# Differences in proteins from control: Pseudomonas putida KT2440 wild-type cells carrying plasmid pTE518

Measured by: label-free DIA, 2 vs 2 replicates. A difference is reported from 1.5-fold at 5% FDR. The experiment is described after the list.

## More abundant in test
{"gene_name": "PP_3122", "accession": "Q88I79", "protein_name": "CoA-transferase, subunit A, putative", "fold": "36-fold", "q": 0.005}
{"gene_name": "PP_2216", "accession": "Q88KS3", "protein_name": "Acyl-CoA dehydrogenase family protein", "fold": "20-fold", "q": 0.009}
{"gene_name": "PP_4065", "accession": "Q88FM4", "protein_name": "3-methylcrotonyl-CoA carboxylase, beta subunit, putative", "fold": "13-fold", "q": 0.0006}
{"gene_name": "agmR", "accession": "Q88JI4", "protein_name": "DNA-binding response regulator AgmR", "fold": "11-fold", "q": 0.03}
{"gene_name": "PP_2320", "accession": "Q88KH0", "protein_name": "L,D-TPase catalytic domain-containing protein", "fold": "11-fold", "q": 0.03}
{"gene_name": "PP_2130", "accession": "Q88L07", "protein_name": "Soluble lytic transglycosylase, putative", "fold": "10-fold", "q": 0.04}
{"gene_name": "ibpA", "accession": "Q88LF1", "protein_name": "Heat-shock protein IbpA", "fold": "8.9-fold", "q": 0.006}
{"gene_name": "PP_4067", "accession": "Q88FM2", "protein_name": "Acetyl-CoA carboxylase, biotin carboxylase, putative", "fold": "8.8-fold", "q": 0.0001}
{"gene_name": "ivd", "accession": "Q88FM5", "protein_name": "Isovaleryl-CoA dehydrogenase", "fold": "8.6-fold", "q": 0.0001}
{"gene_name": "PP_2357", "accession": "Q88KD3", "protein_name": "Type 1 pili protein CsuB, putative", "fold": "7.3-fold", "q": 0.01}
{"gene_name": "PP_4636", "accession": "Q88E32", "protein_name": "Beta-ketothiolase", "fold": "7.2-fold", "q": 0.004}
{"gene_name": "flgF", "accession": "Q88ER7", "protein_name": "Flagellar basal-body rod protein FlgF", "fold": "6.6-fold", "q": 0.04}
{"gene_name": "PP_2686", "accession": "Q88JG3", "protein_name": "Transglutaminase-like superfamily domain protein", "fold": "5.6-fold", "q": 0.01}
{"gene_name": "PP_3123", "accession": "Q88I78", "protein_name": "CoA-transferase, subunit B, putative", "fold": "5.5-fold", "q": 0.006}
{"gene_name": "PP_4066", "accession": "Q88FM3", "protein_name": "Enoyl-CoA hydratase, putative", "fold": "5.5-fold", "q": 0.003}
{"gene_name": "PP_2487", "accession": "Q88K06", "protein_name": "Aldehyde dehydrogenase family protein", "fold": "5.5-fold", "q": 0.03}
{"gene_name": "PP_3593", "accession": "Q88GX4", "protein_name": "Amino acid ABC transporter, periplasmic amino acid-binding protein", "fold": "5.3-fold", "q": 0.05}
{"gene_name": "PP_4249", "accession": "Q88F50", "protein_name": "KANL3/Tex30 alpha/beta hydrolase-like domain-containing protein", "fold": "5.2-fold", "q": 0.02}
{"gene_name": "PP_0201", "accession": "Q88RD1", "protein_name": "YbaK/aminoacyl-tRNA synthetase-associated domain-containing protein", "fold": "5.2-fold", "q": 0.03}
{"gene_name": "flhF", "accession": "Q88EV9", "protein_name": "Flagellar biosynthetic protein FlhF", "fold": "4.9-fold", "q": 0.02}
{"gene_name": "PP_3126", "accession": "Q88I75", "protein_name": "Polysaccharide export protein, putative", "fold": "4.7-fold", "q": 0.01}
{"gene_name": "PP_1526", "accession": "Q88MP4", "protein_name": "Beta-(1-3)-glucosyl transferase, putative", "fold": "4.6-fold", "q": 0.03}
{"gene_name": "PP_1617", "accession": "Q88MF4", "protein_name": "Esterase, putative", "fold": "4.5-fold", "q": 0.01}
{"gene_name": "PP_4362", "accession": "Q88EU1", "protein_name": "HPt domain-containing protein", "fold": "4.4-fold", "q": 0.01}
{"gene_name": "fadDx", "accession": "Q88KS6", "protein_name": "Acyl-CoA ligase", "fold": "4.3-fold", "q": 0.01}
{"gene_name": "PP_0383", "accession": "Q88QV1", "protein_name": "Tryptophan 2-monooxygenase, putative", "fold": "4.3-fold", "q": 0.01}
{"gene_name": "PP_0294", "accession": "Q88R40", "protein_name": "Glycine betaine/L-proline ABC transporter, ATP-binding subunit", "fold": "4.2-fold", "q": 0.01}
{"gene_name": "PP_0103", "accession": "Q88RM6", "protein_name": "Cytochrome c oxidase subunit 2", "fold": "4.1-fold", "q": 0.006}
{"gene_name": "fadB2x", "accession": "Q88KS5", "protein_name": "3-hydroxyacyl-CoA dehydrogenase FadB2x", "fold": "4-fold", "q": 0.01}
{"gene_name": "PP_0574", "accession": "Q88QC0", "protein_name": "DNA-binding response regulator, LuxR family", "fold": "3.7-fold", "q": 0.01}
{"gene_name": "PP_3814", "accession": "Q88GB0", "protein_name": "Polyamine ABC transporter, periplasmic polyamine-binding protein", "fold": "3.5-fold", "q": 0.05}
{"gene_name": "coq7", "accession": "Q88QR1", "protein_name": "3-demethoxyubiquinol 3-hydroxylase", "fold": "3.5-fold", "q": 0.02}
{"gene_name": "PP_0411", "accession": "Q88NB2", "protein_name": "General amino acid ABC transporter, ATP-binding protein", "fold": "3.5-fold", "q": 0.01}
{"gene_name": "PP_3441", "accession": "Q88HB9", "protein_name": "Uncharacterized protein", "fold": "3.3-fold", "q": 0.03}
{"gene_name": "PP_0120", "accession": "Q88RK9", "protein_name": "Zinc ABC transporter, periplasmic zinc-binding protein ZnuA, putative", "fold": "3.3-fold", "q": 0.01}
{"gene_name": "fadAx", "accession": "Q88KS4", "protein_name": "3-ketoacyl-CoA thiolase", "fold": "3.3-fold", "q": 0.004}
{"gene_name": "PP_0712", "accession": "Q88PY6", "protein_name": "ADP/GDP-polyphosphate phosphotransferase", "fold": "3.3-fold", "q": 0.006}
{"gene_name": "rpoS", "accession": "Q88ME8", "protein_name": "RNA polymerase sigma factor RpoS", "fold": "3.2-fold", "q": 0.03}
{"gene_name": "PP_4707", "accession": "Q88DW1", "protein_name": "OsmY-related protein", "fold": "3.2-fold", "q": 0.004}
{"gene_name": "PP_2019", "accession": "Q88LB6", "protein_name": "Membrane protein, putative", "fold": "3.1-fold", "q": 0.05}
{"gene_name": "infA", "accession": "P65117", "protein_name": "Translation initiation factor IF-1", "fold": "3-fold", "q": 0.02}
{"gene_name": "csuC", "accession": "Q88KC9", "protein_name": "Type 1 pili usher pathway chaperone CsuC", "fold": "3-fold", "q": 0.01}
{"gene_name": "PP_0357", "accession": "Q88QX7", "protein_name": "ACT domain protein", "fold": "2.9-fold", "q": 0.01}
{"gene_name": "PP_3127", "accession": "Q88I74", "protein_name": "Exopolysaccharide transport protein, putative", "fold": "2.9-fold", "q": 0.01}
{"gene_name": "braE", "accession": "Q88NR6", "protein_name": "High-affinity branched-chain amino acid transport protein", "fold": "2.9-fold", "q": 0.05}
{"gene_name": "PP_1741", "accession": "Q88M34", "protein_name": "Glycine betaine-binding protein, putative", "fold": "2.8-fold", "q": 0.02}
{"gene_name": "PP_1779", "accession": "Q88LZ7", "protein_name": "Lipopolysaccharide ABC export system, ATP-binding protein", "fold": "2.7-fold", "q": 0.03}
{"gene_name": "PP_4938", "accession": "Q88D89", "protein_name": "Glycosyl transferase, putative", "fold": "2.7-fold", "q": 0.04}
{"gene_name": "PP_1970", "accession": "Q88LG3", "protein_name": "Lipoprotein, putative", "fold": "2.7-fold", "q": 0.05}
{"gene_name": "PP_0743", "accession": "Q88PV5", "protein_name": "Conserved protein with NAD(P)-binding Rossmann-fold domain", "fold": "2.6-fold", "q": 0.01}
{"gene_name": "PP_3622", "accession": "Q88GU5", "protein_name": "Isoquinoline 1-oxidoreductase, beta subunit, putative", "fold": "2.5-fold", "q": 0.01}
{"gene_name": "PP_4363", "accession": "Q88EU0", "protein_name": "Sensor histidine kinase/response regulator", "fold": "2.5-fold", "q": 0.04}
{"gene_name": "fleN", "accession": "Q88EW0", "protein_name": "Site-determining protein", "fold": "2.5-fold", "q": 0.01}
{"gene_name": "PP_1661", "accession": "Q88MB3", "protein_name": "Dehydrogenase subunit, putative", "fold": "2.5-fold", "q": 0.001}
{"gene_name": "hemH", "accession": "Q88PV4", "protein_name": "Ferrochelatase", "fold": "2.4-fold", "q": 0.03}
{"gene_name": "flgK", "accession": "Q88ES2", "protein_name": "Flagellar hook-associated protein FlgK", "fold": "2.4-fold", "q": 0.01}
{"gene_name": "PP_2359", "accession": "Q88KD1", "protein_name": "Type 1 pili subunit CsuA/B protein, putative", "fold": "2.4-fold", "q": 0.05}
{"gene_name": "PP_2381", "accession": "Q88KA9", "protein_name": "Conserved domain protein", "fold": "2.4-fold", "q": 0.04}
{"gene_name": "PP_1502", "accession": "Q88MR7", "protein_name": "OmpA family protein", "fold": "2.4-fold", "q": 0.01}
{"gene_name": "PP_2132", "accession": "Q88L05", "protein_name": "Universal stress protein", "fold": "2.3-fold", "q": 0.006}
{"gene_name": "mcpP", "accession": "Q88IY8", "protein_name": "Methyl-accepting chemotaxis protein McpP", "fold": "2.3-fold", "q": 0.01}
{"gene_name": "bkdB", "accession": "Q88EQ0", "protein_name": "2-oxoisovalerate dehydrogenase, lipoamide acyltransferase component", "fold": "2.3-fold", "q": 0.01}
{"gene_name": "rpsS", "accession": "Q88QN1", "protein_name": "Small ribosomal subunit protein uS19", "fold": "2.3-fold", "q": 0.004}
{"gene_name": "prc", "accession": "Q88M55", "protein_name": "Tail-specific protease prc", "fold": "2.2-fold", "q": 0.009}
{"gene_name": "PP_1659", "accession": "Q88MB5", "protein_name": "Cytochrome C", "fold": "2.2-fold", "q": 0.004}
{"gene_name": "PP_4521", "accession": "Q88EE4", "protein_name": "Aerotaxis receptor, putative", "fold": "2.2-fold", "q": 0.009}
{"gene_name": "PP_1087", "accession": "Q88NW6", "protein_name": "Outer membrane protein, OmpA family", "fold": "2.2-fold", "q": 0.05}
{"gene_name": "PP_3135", "accession": "Q88I66", "protein_name": "Glycosyl transferase, putative", "fold": "2.2-fold", "q": 0.02}
{"gene_name": "acsA2", "accession": "Q88DW6", "protein_name": "Acetyl-coenzyme A synthetase 2", "fold": "2.1-fold", "q": 0.009}
{"gene_name": "PP_1418", "accession": "Q88N00", "protein_name": "Tricarboxylate transport protein TctC, putative", "fold": "2.1-fold", "q": 0.05}
{"gene_name": "engB", "accession": "Q88RK5", "protein_name": "Probable GTP-binding protein EngB", "fold": "2-fold", "q": 0.02}
{"gene_name": "PP_0127", "accession": "Q88RK2", "protein_name": "Thiol:disulfide interchange protein", "fold": "2-fold", "q": 0.01}
{"gene_name": "pqqC", "accession": "Q88QV6", "protein_name": "Pyrroloquinoline-quinone synthase", "fold": "2-fold", "q": 0.01}
{"gene_name": "mmsB", "accession": "Q88E02", "protein_name": "3-hydroxyisobutyrate dehydrogenase", "fold": "2-fold", "q": 0.01}
{"gene_name": "PP_1412", "accession": "Q88N06", "protein_name": "Enoyl-CoA hydratase/isomerase family protein", "fold": "2-fold", "q": 0.02}
{"gene_name": "pfrA", "accession": "Q88RE1", "protein_name": "Transcriptional regulator PfrA", "fold": "1.9-fold", "q": 0.02}
{"gene_name": "PP_4364", "accession": "Q88ET9", "protein_name": "Anti-sigma F factor antagonist, putative", "fold": "1.9-fold", "q": 0.02}
{"gene_name": "clpA", "accession": "Q88FS5", "protein_name": "ATP-dependent Clp protease, ATP-binding subunit ClpA", "fold": "1.9-fold", "q": 0.01}
{"gene_name": "PP_3134", "accession": "Q88I67", "protein_name": "Conserved domain protein", "fold": "1.9-fold", "q": 0.01}
{"gene_name": "PP_0382", "accession": "Q88QV2", "protein_name": "Carbon-nitrogen hydrolase family protein", "fold": "1.9-fold", "q": 0.03}
{"gene_name": "PP_4619", "accession": "Q88E49", "protein_name": "Maleylacetoacetate isomerase, putative", "fold": "1.9-fold", "q": 0.05}
{"gene_name": "ftsZ", "accession": "Q59692", "protein_name": "Cell division protein FtsZ", "fold": "1.8-fold", "q": 0.01}
{"gene_name": "PP_0091", "accession": "Q88RN8", "protein_name": "Lipoprotein, putative", "fold": "1.8-fold", "q": 0.05}
{"gene_name": "lldD", "accession": "Q88DT3", "protein_name": "L-lactate dehydrogenase", "fold": "1.8-fold", "q": 0.01}
{"gene_name": "ribH", "accession": "Q88QH6", "protein_name": "6,7-dimethyl-8-ribityllumazine synthase", "fold": "1.8-fold", "q": 0.04}
{"gene_name": "mcpQ", "accession": "Q88D09", "protein_name": "Methyl-accepting chemotaxis protein McpQ", "fold": "1.7-fold", "q": 0.01}
{"gene_name": "PP_1230", "accession": "Q88NH9", "protein_name": "DUF945 domain-containing protein", "fold": "1.7-fold", "q": 0.02}
{"gene_name": "mmsA-2", "accession": "Q88E01", "protein_name": "Methylmalonate semialdehyde dehydrogenase", "fold": "1.7-fold", "q": 0.007}
{"gene_name": "phaA", "accession": "Q88D23", "protein_name": "Poly(3-hydroxyalkanoate) polymerase 2", "fold": "1.7-fold", "q": 0.01}
{"gene_name": "sdhB", "accession": "Q88FA8", "protein_name": "Succinate dehydrogenase, iron-sulfur protein", "fold": "1.7-fold", "q": 0.004}
{"gene_name": "mqo3/mqo2", "accession": "Q88IS4", "protein_name": "Probable malate:quinone oxidoreductase 3", "fold": "1.7-fold", "q": 0.02}
{"gene_name": "dnaA", "accession": "P0A116", "protein_name": "Chromosomal replication initiator protein DnaA", "fold": "1.6-fold", "q": 0.04}
{"gene_name": "PP_2942", "accession": "Q88IQ7", "protein_name": "Response regulator", "fold": "1.6-fold", "q": 0.04}
{"gene_name": "cysB", "accession": "Q88KG3", "protein_name": "Transcriptional regulator CysB", "fold": "1.6-fold", "q": 0.01}
{"gene_name": "nadC", "accession": "Q88PR1", "protein_name": "Nicotinate-nucleotide pyrophosphorylase", "fold": "1.6-fold", "q": 0.04}
{"gene_name": "hpd", "accession": "Q88HC7", "protein_name": "4-hydroxyphenylpyruvate dioxygenase", "fold": "1.6-fold", "q": 0.05}
{"gene_name": "PP_3128", "accession": "Q88I73", "protein_name": "Exopolysaccharide biosynthesis/transport protein, putative", "fold": "1.6-fold", "q": 0.01}
{"gene_name": "PP_0797", "accession": "Q88PQ1", "protein_name": "DUF2383 domain-containing protein", "fold": "1.6-fold", "q": 0.04}
{"gene_name": "hupA", "accession": "Q88C70", "protein_name": "DNA-binding protein HU-alpha", "fold": "1.6-fold", "q": 0.01}
{"gene_name": "PP_0536", "accession": "Q88QF8", "protein_name": "Hemerythrin-like domain-containing protein", "fold": "1.5-fold", "q": 0.02}
{"gene_name": "PP_0806", "accession": "Q88PP2", "protein_name": "Surface adhesion protein, putative", "fold": "1.5-fold", "q": 0.02}
{"gene_name": "PP_0581", "accession": "Q88QB3", "protein_name": "3-oxoacyl-(Acyl-carrier-protein) reductase", "fold": "1.5-fold", "q": 0.03}
{"gene_name": "PP_1486", "accession": "Q88MT2", "protein_name": "Polyamine ABC transporter, periplasmic polyamine-binding protein", "fold": "1.5-fold", "q": 0.04}
{"gene_name": "aapJ", "accession": "Q88NB5", "protein_name": "General amino acid ABC transporter, periplasmic binding protein", "fold": "1.5-fold", "q": 0.04}
{"gene_name": "PP_4704", "accession": "Q88DW4", "protein_name": "DUF748 domain-containing protein", "fold": "1.5-fold", "q": 0.03}

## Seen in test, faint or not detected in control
{"gene": "PP_3459", "accession": "Q88HA1", "name": "Quinohemoprotein amine dehydrogenase, beta subunit", "replicates_detected": "2/2"}
{"gene": "PP_3458", "accession": "Q88FM6", "name": "Long-chain-fatty-acid-CoA ligase, putative", "replicates_detected": "2/2"}
{"gene": "pedE", "accession": "Q88JH5", "name": "Quinoprotein alcohol dehydrogenase PedE", "replicates_detected": "2/2"}
{"gene": "PP_2677", "accession": "Q88JH2", "name": "Quinoprotein dehydrogenase-associated SoxYZ-like carrier", "replicates_detected": "2/2"}
{"gene": "PP_0683", "accession": "Q88Q15", "name": "Cation transporter", "replicates_detected": "2/2"}
{"gene": "PP_0413", "accession": "Q88QS5", "name": "Polyamine ABC transporter, permease protein", "replicates_detected": "2/2"}
{"gene": "PP_4602", "accession": "Q88E65", "name": "Transcriptional regulator, AraC family", "replicates_detected": "2/2"}
{"gene": "pedH", "accession": "Q88JH0", "name": "Quinoprotein alcohol dehydrogenase PedH", "replicates_detected": "2/2"}
{"gene": "phaG", "accession": "O85207", "name": "(R)-3-hydroxydecanoyl-ACP:CoA transacylase", "replicates_detected": "2/2"}
{"gene": "PP_3627", "accession": "Q88GU0", "name": "Uncharacterized protein", "replicates_detected": "2/2"}
{"gene": "PP_4168", "accession": "Q88FD0", "name": "Lipase", "replicates_detected": "2/2"}
{"gene": "PP_2666", "accession": "Q88JI3", "name": "Rhodanese domain-containing protein", "replicates_detected": "2/2"}
{"gene": "PP_3132", "accession": "Q88I69", "name": "Polysaccharide transporter, putative", "replicates_detected": "2/2"}
{"gene": "waaP", "accession": "Q88QZ0", "name": "Lipopolysaccharide core heptose(I) kinase", "replicates_detected": "2/2"}
{"gene": "PP_3461", "accession": "Q88H99", "name": "Quinohemoprotein amine dehydrogenase modification protein", "replicates_detected": "2/2"}
{"gene": "PP_4528", "accession": "Q88ED7", "name": "Transcriptional regulator", "replicates_detected": "2/2"}
{"gene": "PP_0106", "accession": "Q88RM3", "name": "Cytochrome c oxidase, subunit III", "replicates_detected": "2/2"}
{"gene": "PP_2676", "accession": "Q88JH3", "name": "Periplasmic binding protein, putative", "replicates_detected": "2/2"}
{"gene": "PP_2943", "accession": "Q88IQ6", "name": "Cytochrome c551 peroxidase, putative", "replicates_detected": "2/2"}
{"gene": "PP_4482", "accession": "Q88EI1", "name": "Transcriptional regulator, AraC family", "replicates_detected": "2/2"}
{"gene": "PP_0868", "accession": "Q88PI2", "name": "Glycine betaine/carnitine/choline ABC transporter, ATP-binding protein, putative", "replicates_detected": "2/2"}
{"gene": "PP_2669", "accession": "Q88JI0", "name": "Outer membrane protein, putative", "replicates_detected": "2/2"}
{"gene": "PP_3181", "accession": "Q88I21", "name": "Site-specific recombinase, phage integrase family", "replicates_detected": "2/2"}
{"gene": "PP_2672", "accession": "Q88JH7", "name": "DNA-binding response regulator, LuxR family", "replicates_detected": "2/2"}
{"gene": "PP_4295", "accession": "Q88F05", "name": "Transcriptional regulator, TetR family", "replicates_detected": "2/2"}

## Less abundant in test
{"gene_name": "PP_4091", "protein_id": "Q88FK3", "name": "ISPpu15, transposase Orf2", "fold": "67-fold", "q": 0.005}
{"gene_name": "PP_3095", "protein_id": "Q88IA4", "name": "Chaperone-associated ATPase, putative", "fold": "8.1-fold", "q": 0.006}
{"gene_name": "PP_0333", "protein_id": "Q88R01", "name": "Retropepsin-like aspartic endopeptidase domain-containing protein", "fold": "6.9-fold", "q": 0.02}
{"gene_name": "acoB", "protein_id": "Q88QE0", "name": "Acetoin dehydrogenase, beta subunit", "fold": "6.9-fold", "q": 0.02}
{"gene_name": "PP_3108", "protein_id": "Q88I91", "name": "Rhs-related protein", "fold": "6.8-fold", "q": 0.02}
{"gene_name": "PP_4588", "protein_id": "Q88E78", "name": "Nitroreductase family protein", "fold": "6.5-fold", "q": 0.009}
{"gene_name": "gdhA", "protein_id": "Q88Q23", "name": "Glutamate dehydrogenase", "fold": "6.1-fold", "q": 0.004}
{"gene_name": "PP_3290", "protein_id": "Q88HR3", "name": "Universal stress protein family", "fold": "5.6-fold", "q": 0.03}
{"gene_name": "ureB", "protein_id": "Q88J05", "name": "Urease subunit beta", "fold": "5.1-fold", "q": 0.04}
{"gene_name": "glxR", "protein_id": "Q88F01", "name": "2-hydroxy-3-oxopropionate reductase", "fold": "5-fold", "q": 0.01}
{"gene_name": "PP_4310", "protein_id": "Q88EZ0", "name": "Hydantoin racemase, putative", "fold": "4.8-fold", "q": 0.01}
{"gene_name": "PP_4213", "protein_id": "Q88F85", "name": "Dipeptidase, putative", "fold": "4.5-fold", "q": 0.03}
{"gene_name": "PP_3186", "protein_id": "Q88I16", "name": "Transcriptional activator, putative", "fold": "4.4-fold", "q": 0.04}
{"gene_name": "acoA", "protein_id": "Q88QD9", "name": "Acetoin dehydrogenase, alpha subunit", "fold": "4.4-fold", "q": 0.04}
{"gene_name": "PP_4950", "protein_id": "Q88D77", "name": "Metalloprotease TldD/E C-terminal domain-containing protein", "fold": "4.4-fold", "q": 0.04}
{"gene_name": "PP_3232", "protein_id": "Q88HX1", "name": "Acetyltransferase, GNAT family", "fold": "4-fold", "q": 0.01}
{"gene_name": "PP_3786", "protein_id": "Q88GD8", "name": "Aminotransferase", "fold": "3.7-fold", "q": 0.05}
{"gene_name": "PP_4421", "protein_id": "Q88EN3", "name": "Aminotransferase, class III", "fold": "3.6-fold", "q": 0.04}
{"gene_name": "PP_3706", "protein_id": "Q88GL5", "name": "ATP-grasp fold RimK-type domain-containing protein", "fold": "3.5-fold", "q": 0.03}
{"gene_name": "PP_0852", "protein_id": "Q88PJ8", "name": "Transcriptional regulator, Cro/CI family", "fold": "3.4-fold", "q": 0.02}
{"gene_name": "cyoB", "protein_id": "Q88PN6", "name": "Cytochrome o ubiquinol oxidase, subunit I", "fold": "3.4-fold", "q": 0.004}
{"gene_name": "catA", "protein_id": "Q88GK8", "name": "Catechol 1,2-dioxygenase", "fold": "3.4-fold", "q": 0.01}
{"gene_name": "PP_3784", "protein_id": "Q88GE0", "name": "Conserved domain protein", "fold": "3.2-fold", "q": 0.004}
{"gene_name": "PP_3546", "protein_id": "Q88H19", "name": "Sensory box histidine kinase/response regulator", "fold": "3.1-fold", "q": 0.02}
{"gene_name": "PP_1791", "protein_id": "Q88LY5", "name": "Aldolase/synthase, putative", "fold": "2.9-fold", "q": 0.01}
{"gene_name": "PP_3720", "protein_id": "Q88GK1", "name": "NAD(P)H quinone oxidoreductase, putative", "fold": "2.7-fold", "q": 0.04}
{"gene_name": "cyoA", "protein_id": "Q88PN7", "name": "Cytochrome o ubiquinol oxidase, subunit II", "fold": "2.7-fold", "q": 0.005}
{"gene_name": "PP_2370", "protein_id": "Q88KC0", "name": "DUF934 domain-containing protein", "fold": "2.6-fold", "q": 0.02}
{"gene_name": "fpvA", "protein_id": "Q88F81", "name": "Outer membrane ferripyoverdine receptor", "fold": "2.6-fold", "q": 0.04}
{"gene_name": "PP_0640", "protein_id": "Q88Q58", "name": "ATPase AAA-type core domain-containing protein", "fold": "2.6-fold", "q": 0.04}
{"gene_name": "PP_5252", "protein_id": "Q88CC9", "name": "Amidohydrolase 3 domain-containing protein", "fold": "2.6-fold", "q": 0.04}
{"gene_name": "PP_3787", "protein_id": "Q88GD7", "name": "Beta-ketoacyl-[acyl-carrier-protein] synthase III N-terminal domain-containing protein", "fold": "2.5-fold", "q": 0.006}
{"gene_name": "PP_4689", "protein_id": "Q88DX9", "name": "Heme/hemin ABC transporter, periplasmic heme/hemin-binding protein", "fold": "2.5-fold", "q": 0.01}
{"gene_name": "pepP", "protein_id": "Q88CI1", "name": "Aminopeptidase P II", "fold": "2.5-fold", "q": 0.05}
{"gene_name": "PP_3638", "protein_id": "Q88GT0", "name": "Acyl-CoA dehydrogenase, putative", "fold": "2.5-fold", "q": 0.03}
{"gene_name": "aspA", "protein_id": "Q88C45", "name": "Aspartate ammonia-lyase", "fold": "2.5-fold", "q": 0.04}
{"gene_name": "PP_1348", "protein_id": "Q88N67", "name": "MutT/nudix family protein/thiamine-phosphate pyrophosphorylase, putative", "fold": "2.5-fold", "q": 0.03}
{"gene_name": "PP_4012", "protein_id": "Q88FS1", "name": "Isocitrate dehydrogenase, NADP-dependent, monomeric-type", "fold": "2.5-fold", "q": 0.001}
{"gene_name": "PP_3909", "protein_id": "Q88G17", "name": "Uncharacterized protein", "fold": "2.4-fold", "q": 0.03}
{"gene_name": "katA", "protein_id": "Q88QK9", "name": "Catalase", "fold": "2.3-fold", "q": 0.007}
{"gene_name": "trxC", "protein_id": "Q88CW1", "name": "Thioredoxin 2", "fold": "2.3-fold", "q": 0.04}
{"gene_name": "rimO", "protein_id": "Q88NL0", "name": "Ribosomal protein uS12 methylthiotransferase RimO", "fold": "2.2-fold", "q": 0.03}
{"gene_name": "PP_3234", "protein_id": "Q88HW9", "name": "Heat shock protein, HSP20 family", "fold": "2.2-fold", "q": 0.02}
{"gene_name": "PP_3804", "protein_id": "Q88GC0", "name": "Metal ABC transporter substrate-binding protein", "fold": "2.2-fold", "q": 0.04}
{"gene_name": "PP_2355", "protein_id": "Q88KD5", "name": "Response regulator", "fold": "2.1-fold", "q": 0.03}
{"gene_name": "pcaD", "protein_id": "Q88N36", "name": "3-oxoadipate enol-lactone hydrolase", "fold": "2.1-fold", "q": 0.05}
{"gene_name": "cspD", "protein_id": "Q88FS3", "name": "Cold-shock protein CspD", "fold": "2.1-fold", "q": 0.01}
{"gene_name": "proC-1", "protein_id": "Q88GE6", "name": "Pyrroline-5-carboxylate reductase", "fold": "2-fold", "q": 0.001}
{"gene_name": "catB", "protein_id": "Q88GK6", "name": "Muconate cycloisomerase", "fold": "2-fold", "q": 0.04}
{"gene_name": "gcvT", "protein_id": "Q88CI7", "name": "Aminomethyltransferase", "fold": "1.9-fold", "q": 0.04}
{"gene_name": "PP_1786", "protein_id": "Q88LZ0", "name": "Glycosyl transferase, putative", "fold": "1.9-fold", "q": 0.01}
{"gene_name": "gltR-2", "protein_id": "Q88P41", "name": "DNA-binding response regulator GltR", "fold": "1.9-fold", "q": 0.04}
{"gene_name": "PP_3785", "protein_id": "Q88GD9", "name": "Uncharacterized protein", "fold": "1.9-fold", "q": 0.04}
{"gene_name": "PP_4379", "protein_id": "Q88ES4", "name": "3-oxoacyl-(Acyl-carrier-protein) synthase III", "fold": "1.9-fold", "q": 0.04}
{"gene_name": "kguD", "protein_id": "Q88HI1", "name": "2-ketogluconate 6-phosphate reductase", "fold": "1.9-fold", "q": 0.009}
{"gene_name": "PP_2685", "protein_id": "Q88JG4", "name": "Peptidase", "fold": "1.9-fold", "q": 0.04}
{"gene_name": "parB", "protein_id": "P0A151", "name": "Probable chromosome-partitioning protein ParB", "fold": "1.8-fold", "q": 0.02}
{"gene_name": "mupP", "protein_id": "Q88M11", "name": "N-acetylmuramic acid 6-phosphate phosphatase", "fold": "1.8-fold", "q": 0.02}
{"gene_name": "PP_0858", "protein_id": "Q88PJ2", "name": "Aminotransferase, class I", "fold": "1.8-fold", "q": 0.03}
{"gene_name": "PP_5077", "protein_id": "Q88CV3", "name": "SPOR domain-containing protein", "fold": "1.7-fold", "q": 0.04}
{"gene_name": "PP_5295", "protein_id": "Q88C88", "name": "YicC family protein", "fold": "1.7-fold", "q": 0.04}
{"gene_name": "PP_1014", "protein_id": "Q88P39", "name": "Aldose-ketose isomerase", "fold": "1.7-fold", "q": 0.01}
{"gene_name": "PP_1016", "protein_id": "Q88P37", "name": "Sugar ABC transporter, permease protein", "fold": "1.7-fold", "q": 0.02}
{"gene_name": "cysD", "protein_id": "Q88NA9", "name": "Sulfate adenylyltransferase subunit 2", "fold": "1.6-fold", "q": 0.01}
{"gene_name": "PP_3288", "protein_id": "Q88HR5", "name": "Universal stress protein family", "fold": "1.6-fold", "q": 0.04}
{"gene_name": "rmlA", "protein_id": "Q88LZ3", "name": "Glucose-1-phosphate thymidylyltransferase", "fold": "1.6-fold", "q": 0.01}
{"gene_name": "PP_4870", "protein_id": "Q88DF5", "name": "Azurin", "fold": "1.6-fold", "q": 0.02}
{"gene_name": "cioA", "protein_id": "Q88E17", "name": "Ubiquinol oxidase subunit I, cyanide insensitive", "fold": "1.6-fold", "q": 0.04}
{"gene_name": "mmsA-1", "protein_id": "Q88Q97", "name": "Methylmalonate-semialdehyde dehydrogenase", "fold": "1.6-fold", "q": 0.02}
{"gene_name": "gnuK", "protein_id": "Q88HE4", "name": "Gluconokinase", "fold": "1.6-fold", "q": 0.05}
{"gene_name": "gap-1", "protein_id": "Q88P44", "name": "Glyceraldehyde-3-phosphate dehydrogenase", "fold": "1.6-fold", "q": 0.007}
{"gene_name": "PP_4448", "protein_id": "Q88EL4", "name": "Helicase HerA central domain-containing protein", "fold": "1.5-fold", "q": 0.01}
{"gene_name": "fabF", "protein_id": "Q88LL4", "name": "3-oxoacyl-[acyl-carrier-protein] synthase 2", "fold": "1.5-fold", "q": 0.05}
{"gene_name": "maeB", "protein_id": "Q88CU5", "name": "Malic enzyme", "fold": "1.5-fold", "q": 0.004}
{"gene_name": "hom", "protein_id": "Q88MU8", "name": "Homoserine dehydrogenase", "fold": "1.5-fold", "q": 0.05}
{"gene_name": "PP_2036", "protein_id": "Q88L99", "name": "Dihydrodipicolinate synthase, putative", "fold": "1.5-fold", "q": 0.04}

What differed: 1 g/L isoprenol vs glucose. This compares wild-type Pseudomonas putida KT2440 carrying plasmid pTE518 grown with 1 g/L isoprenol against glucose-grown cells without isoprenol. Isoprenol is a candidate biofuel alcohol that this bacterium can use as a nutrient. Following which proteins appear in response to it points to the genes that sense and degrade it.

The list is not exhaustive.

The PQQ-dependent alcohol dehydrogenases PedE and PedH, plus nearby proteins such as the SoxYZ-like carrier PP_2677, were detected only with isoprenol; these enzymes can oxidise alcohols in the periplasm. Enzymes of the leucine/isovalerate degradation route, such as isovaleryl-CoA dehydrogenase and PP_4065–PP_4067, are also strongly raised. Among the falls are acetoin dehydrogenase subunits, glutamate dehydrogenase and cytochrome o ubiquinol oxidase subunits.